Title: Pitpna (Phosphatidylinositol transfer protein alpha isoform), Mus musculus (entries 1 to 231 of 462)

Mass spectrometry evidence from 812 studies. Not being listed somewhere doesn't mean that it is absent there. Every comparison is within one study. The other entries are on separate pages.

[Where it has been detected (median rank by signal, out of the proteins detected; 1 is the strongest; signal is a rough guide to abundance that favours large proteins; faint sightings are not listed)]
liver sinusoidal endothelial cells — rank 160 of 6500 (1 study)
spinal cord macrophages — rank 210 of 8400 (1 study)
preosteoclasts — rank 190 of 5600 (1 study)
alveolar macrophages — rank 230 of 4000 (1 study)
cultured microglia — rank 310 of 7000 (1 study)
peritoneal macrophages — rank 320 of 6800 (1 study)
ventral tegmental area — rank 240 of 3200 (1 study)
diaphragm — rank 350 of 6100 (1 study)
thalamus — rank 360 of 5200 (2 studies, 330 to 400)
cultured hippocampal neurons — rank 350 of 4400 (1 study)
peripheral nerve — rank 290 of 2900 (1 study)
peritoneal exudate cells — rank 370 of 4700 (1 study)
lens fiber cells — rank 260 of 2300 (1 study)
brainstem — rank 400 of 5000 (2 studies, 340 to 460)
blood basophils — rank 350 of 3700 (1 study)
rectus femoris muscle — rank 300 of 2700 (1 study)
prefrontal cortex — rank 430 of 5600 (4 studies, 270 to 500)
bone marrow-derived macrophages (Mus musculus with Mycobacterium avium) — rank 270 of 2100 (1 study)
primary neurons — rank 420 of 5000 (2 studies, 400 to 440)
E0771 cells — rank 460 of 6000 (1 study)
lung adenocarcinoma cells — rank 460 of 5500 (1 study)
muscle — rank 370 of 3500 (2 studies, 320 to 430)
cortico-hippocampal neurons — rank 390 of 3800 (1 study)
cortical cultures (Mus musculus with Human alphaherpesvirus 1) — rank 410 of 4100 (1 study)
glomerular endothelial cells — rank 410 of 4000 (1 study)
mixed forebrain culture — rank 380 of 3300 (1 study)
bone marrow-derived dendritic cells — rank 360 of 2900 (2 studies, 200 to 510)
forebrain — rank 460 of 4700 (2 studies, 370 to 550)
spleen T cells — rank 390 of 3300 (1 study)
blood myeloid cells — rank 530 of 6000 (1 study)
quadriceps muscle — rank 380 of 3100 (3 studies, 330 to 550)
cortical cultures — rank 450 of 4200 (1 study)
spinal cord — rank 400 of 3300 (6 studies, 310 to 570)
hippocampus — rank 440 of 4100 (47 studies, middle half 330 to 590)
frontal cortex — rank 460 of 4200 (3 studies, 160 to 490)
hypothalamus — rank 440 of 3900 (9 studies, middle half 340 to 540)
striatum — rank 490 of 4700 (11 studies, middle half 350 to 650)
cerebral cortex — rank 480 of 4400 (16 studies, middle half 430 to 730)
cortical astrocytes — rank 450 of 3900 (2 studies, 430 to 470)
midbrain — rank 520 of 5100 (1 study)
somatosensory cortex — rank 120 of 250 (1 study)
Hoxb8-derived macrophages — rank 520 of 5100 (2 studies, 380 to 670)
hippocampal neurons — rank 630 of 7300 (2 studies, 360 to 890)
medial prefrontal cortex — rank 360 of 2400 (1 study)
spleen B cells — rank 570 of 5900 (2 studies, 500 to 630)
bone marrow monocytes — rank 480 of 4100 (1 study)
neural retina — rank 600 of 6200 (2 studies, 480 to 720)
gastric epithelial cells — rank 500 of 4400 (1 study)
cerebellum — rank 450 of 3500 (12 studies, middle half 400 to 560)
corpus callosum — rank 560 of 5100 (2 studies, 360 to 750)
sciatic nerve — rank 520 of 4500 (5 studies, 380 to 670)
bone marrow neutrophils — rank 500 of 4000 (3 studies, 360 to 910)
lung neutrophils — rank 500 of 4000 (2 studies, 360 to 640)
brain — rank 520 of 4400 (47 studies, middle half 360 to 690)
bone marrow inflammatory monocytes — rank 650 of 6700 (1 study)
liver endothelial cells — rank 510 of 4100 (1 study)
splenic red pulp macrophages — rank 640 of 6400 (1 study)
macrophages — rank 610 of 5500 (2 studies, 560 to 660)
olfactory bulb — rank 500 of 3600 (3 studies, 330 to 580)
RAW264.7 cells (Mus musculus with Streptococcus suis) — rank 440 of 2800 (1 study)
visceral adipose tissue — rank 790 of 8700 (1 study)
cortex — rank 420 of 2500 (5 studies, 340 to 710)
marginal zone B cells — rank 600 of 4900 (1 study)
splenic marginal zone B cells — rank 610 of 4900 (1 study)
gonadal white adipocytes — rank 760 of 7600 (1 study)
hippocampal CA pyramidal cell layer — rank 530 of 3800 (1 study)
bone marrow-derived dendritic cells (Mus musculus with Murine coronavirus) — rank 440 of 2600 (1 study)
bone marrow-derived macrophages — rank 520 of 3600 (13 studies, middle half 390 to 600)
bEnd.3 cells — rank 640 of 5300 (2 studies, 400 to 890)
B cells — rank 690 of 6000 (3 studies, 450 to 790)
CD4+ T cells — rank 700 of 6100 (9 studies, middle half 660 to 800)
pancreatic cancer cells — rank 760 of 7100 (1 study)
synovial fluid — rank 400 of 2000 (1 study)
lung fibroblasts — rank 770 of 7100 (1 study)
immortalized bone marrow-derived macrophages — rank 610 of 4400 (5 studies, 310 to 1900)
spleen — rank 740 of 6300 (12 studies, middle half 410 to 1100)
retina — rank 630 of 4400 (13 studies, middle half 570 to 980)
natural killer cells — rank 640 of 4600 (2 studies, 570 to 710)
peritoneal mast cells — rank 660 of 4700 (1 study)
microglia — rank 730 of 5600 (10 studies, middle half 550 to 770)
activated splenocytes — rank 700 of 5000 (1 study)
naive CD8+ T cells — rank 680 of 4700 (2 studies, 400 to 960)
pericytes — rank 700 of 5000 (1 study)
dorsal root ganglion — rank 890 of 7900 (3 studies, 790 to 890)
dentate gyrus granule cell layer — rank 620 of 3700 (1 study)
NIH-3T3 cells — rank 710 of 4900 (7 studies, 460 to 1600)
AML cells — rank 760 of 5600 (1 study)
intestine — rank 790 of 6000 (4 studies, 110 to 1400)
medial forebrain bundle — rank 390 of 1500 (1 study)
brain endothelial cells — rank 620 of 3700 (6 studies, 310 to 850)
subcutaneous adipose tissue — rank 960 of 8700 (1 study)
lymph node T cells — rank 870 of 7000 (1 study)
small cell lung cancer cells — rank 790 of 5700 (1 study)
small intestine — rank 810 of 6000 (2 studies, 740 to 890)
thoracic aorta — rank 940 of 7900 (1 study)
gastrocnemius muscle — rank 620 of 3400 (5 studies, 460 to 690)
stomach — rank 940 of 7700 (3 studies, 920 to 1200)
skin fibroblasts — rank 800 of 5400 (1 study)
motor cortex — rank 500 of 2100 (1 study)
glomeruli — rank 1100 of 9700 (1 study)
activated CD4+ T cells — rank 750 of 4600 (2 studies, 560 to 940)
epididymal white adipose tissue — rank 760 of 4600 (4 studies, 560 to 1400)
saliva — rank 580 of 2700 (1 study)
podocytes — rank 830 of 5500 (2 studies, 800 to 860)
colon (Mus musculus with Citrobacter rodentium) — rank 770 of 4700 (1 study)
osteoclasts — rank 670 of 3400 (1 study)
calvarial osteoblasts — rank 800 of 4800 (1 study)
Pfa1 cells — rank 730 of 4100 (1 study)
mini-oocytes — rank 890 of 6000 (1 study)
T cells — rank 820 of 5100 (4 studies, 550 to 1600)
BV-2 cells — rank 900 of 6100 (4 studies, 740 to 1300)
ventral mesencephalon — rank 450 of 1500 (1 study)
Hoxb8-derived neutrophils — rank 740 of 3900 (1 study)
caudate putamen — rank 460 of 1500 (1 study)
extensor digitorum longus muscle — rank 700 of 3400 (2 studies, 630 to 760)
RAW264.7 cells — rank 840 of 4900 (5 studies, 220 to 1500)
spermatogonia — rank 1000 of 7300 (1 study)
paw skin — rank 1000 of 6900 (2 studies, 870 to 1100)
γδT17 cells — rank 940 of 6100 (1 study)
lung — rank 860 of 5000 (21 studies, middle half 600 to 1000)
AML12 cells — rank 750 of 3900 (2 studies, 740 to 760)
liver-recruited macrophages — rank 830 of 4600 (1 study)
spermatocytes — rank 1000 of 7000 (1 study)
MutuDC cells — rank 980 of 6400 (1 study)
thymus — rank 1100 of 7800 (3 studies, 470 to 1600)
LLC cells — rank 910 of 5500 (1 study)
pre-B cells — rank 680 of 3000 (2 studies, 420 to 930)
skeletal muscle — rank 720 of 3300 (15 studies, middle half 660 to 940)
B16 cells — rank 940 of 5600 (1 study)
iKras PDAC cells — rank 900 of 5100 (1 study)
immortalized macrophages — rank 740 of 3400 (2 studies, 650 to 830)
C2C12 cells — rank 980 of 6100 (2 studies, 740 to 1200)
activated B cells — rank 1100 of 7800 (2 studies)
hepatocytes — rank 1100 of 7600 (3 studies, 960 to 2800)
cortical neurons — rank 910 of 5200 (8 studies, middle half 710 to 1000)
pancreatic cancer organoids — rank 920 of 5100 (1 study)
nucleus accumbens — rank 530 of 1700 (4 studies, 410 to 660)
leukemia stem cells — rank 1000 of 6100 (2 studies, 830 to 1200)
Th2 cells — rank 1100 of 7200 (2 studies, 890 to 1300)
small mesenteric artery — rank 430 of 1100 (1 study)
bone marrow — rank 880 of 4400 (4 studies, 520 to 1200)
large intestine — rank 1100 of 7300 (1 study)
Th17 cells — rank 910 of 4600 (2 studies, 380 to 1400)
cecum — rank 880 of 4200 (1 study)
superior mesenteric artery — rank 670 of 2400 (1 study)
intestinal dendritic cells — rank 330 of 580 (1 study)
IMG microglial cells — rank 1200 of 7700 (2 studies, 630 to 1800)
CD8+ T cells — rank 1100 of 6500 (15 studies, middle half 890 to 1300)
cortical neurons (Mus musculus with West Nile virus) — rank 950 of 4800 (1 study)
lung endothelial cells — rank 410 of 900 (1 study)
kidney glomerulus — rank 1300 of 8800 (1 study)
mesangial cells — rank 810 of 3500 (1 study)
oocytes and preimplantation embryos — rank 700 of 2600 (1 study)
jejunum — rank 930 of 4500 (4 studies, 380 to 1300)
LM3 cells — rank 1000 of 5800 (1 study)
N9 microglia — rank 1100 of 6300 (1 study)
8-cell embryo — rank 870 of 3900 (2 studies, 790 to 950)
Paneth cells — rank 950 of 4600 (1 study)
distal colon — rank 1100 of 6000 (1 study)
Hepa 1-6 cells — rank 1100 of 6100 (2 studies, 840 to 1400)
lineage-negative bone marrow cells — rank 910 of 4000 (1 study)
sublingual gland — rank 890 of 3900 (1 study)
Paneth cells (Mus musculus with Salmonella enterica) — rank 970 of 4600 (1 study)
Purkinje cells — rank 750 of 2600 (1 study)
hepatoma cells — rank 1300 of 8600 (1 study)
ileum — rank 580 of 1600 (3 studies, 250 to 780)
tenocytes — rank 1200 of 6200 (1 study)
proximal colon — rank 1100 of 5900 (1 study)
induced regulatory T cells — rank 900 of 3800 (1 study)
MH22a cells — rank 1200 of 6300 (1 study)
spinal cord stem cell cultures — rank 1000 of 4900 (1 study)
naive CD4+ T cells — rank 870 of 3500 (4 studies, 480 to 1100)
Hoxb8 progenitor cells — rank 1000 of 4800 (1 study)
B16-F10 cells — rank 1300 of 7400 (1 study)
round spermatids — rank 1200 of 6100 (2 studies, 950 to 1400)
fibroblasts — rank 1200 of 6400 (2 studies, 820 to 1600)
prostate — rank 830 of 3100 (2 studies, 800 to 870)
blood plasma — rank 660 of 1900 (2 studies, 590 to 720)
ovary — rank 1300 of 6900 (2 studies, 1200 to 1300)
blood progenitor cells — rank 1400 of 8300 (1 study)
granulosa cells — rank 860 of 3200 (1 study)
full-grown oocytes — rank 870 of 3200 (2 studies, 740 to 990)
bone marrow pro/pre-B cells — rank 990 of 4200 (1 study)
sperm — rank 1000 of 4200 (3 studies, 800 to 1300)
T-cell blasts — rank 990 of 4100 (1 study)
submandibular gland — rank 960 of 3900 (1 study)
4-cell embryo — rank 930 of 3600 (2 studies, 870 to 990)
TtT/GF cells — rank 690 of 2000 (1 study)
hematopoietic stem cells — rank 1100 of 5100 (2 studies, 890 to 1300)
embryonic fibroblasts — rank 1100 of 4800 (24 studies, middle half 870 to 1600)
NCU10K cells — rank 940 of 3600 (1 study)
reticulocytes — rank 710 of 2000 (1 study)
monocytic MDSCs — rank 680 of 1900 (1 study)
soleus muscle — rank 1100 of 4500 (6 studies, 620 to 1500)
aorta — rank 960 of 3600 (5 studies, 530 to 1700)
cortical GFP-negative cells — rank 1000 of 3900 (2 studies, 930 to 1100)
morula — rank 1100 of 4300 (2 studies, 1000 to 1100)
CLU177 cells — rank 1000 of 4100 (1 study)
triceps brachii muscle — rank 730 of 2000 (1 study)
C2C12 myotubes — rank 1000 of 3700 (4 studies, 590 to 3800)
C2C12 myoblasts — rank 680 of 1700 (1 study)
forebrain excitatory neurons — rank 1100 of 4700 (1 study)
2-cell embryo — rank 800 of 2200 (1 study)
MII oocytes — rank 1200 of 5200 (3 studies, 930 to 1700)
colon epithelial cells — rank 1200 of 4700 (5 studies, 980 to 1400)
kidney (Mus musculus with Mouse kidney parvovirus) — rank 770 of 2100 (1 study)
dorsal root ganglion macrophages — rank 730 of 1900 (1 study)
gonadal adipose tissue — rank 1400 of 6400 (1 study)
embryo head — rank 1500 of 7400 (1 study)
BMA3.1A7 cells — rank 1300 of 5500 (1 study)
ML-1 cells — rank 1400 of 7000 (1 study)
mast cells — rank 1400 of 6600 (1 study)
late 2-cell embryo — rank 1200 of 5200 (2 studies, 1000 to 1500)
splenic CD4+ T cells — rank 720 of 1700 (1 study)
tibialis anterior muscle — rank 780 of 2000 (3 studies, 720 to 830)
Ba/F3 cells — rank 1200 of 4900 (3 studies, 860 to 1500)
cytotoxic T cells — rank 1400 of 6600 (5 studies, 720 to 1500)
hippocampal slice culture — rank 750 of 1800 (1 study)
lung tumor — rank 1300 of 5000 (2 studies, 600 to 1900)
1-cell embryo — rank 890 of 2500 (1 study)
cardiac endothelial cells — rank 830 of 2100 (1 study)
suprachiasmatic nucleus — rank 700 of 1500 (1 study)
activated T cells — rank 860 of 2300 (1 study)
forearm bone — rank 1500 of 6400 (1 study)
reprogrammed hepatocytes — rank 1100 of 3800 (1 study)
late 1-cell embryo — rank 1300 of 5200 (2 studies, 1100 to 1600)
pancreas — rank 1500 of 7000 (3 studies, 1300 to 1500)
left atrium — rank 1300 of 5300 (2 studies, 1200 to 1500)
right atrium — rank 1400 of 5500 (2 studies, 1200 to 1500)
middle cerebral artery — rank 610 of 1100 (1 study)
heart left ventricle — rank 1200 of 4200 (5 studies, 800 to 1400)